# CPNS1, Calpain small subunit 1, Salmo salar

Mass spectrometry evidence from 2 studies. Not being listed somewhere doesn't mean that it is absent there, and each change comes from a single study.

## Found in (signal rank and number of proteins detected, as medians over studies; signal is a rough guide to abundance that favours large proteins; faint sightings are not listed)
* skin mucus  #160 of 860 (1 study)
* pituitary gland  #940 of 9400 (1 study)
* medulla oblongata  #1100 of 9100 (1 study)
* telencephalon  #1400 of 9700 (1 study)
* cerebellum  #2200 of 9300 (1 study)
* optic tectum  #2300 of 9400 (1 study)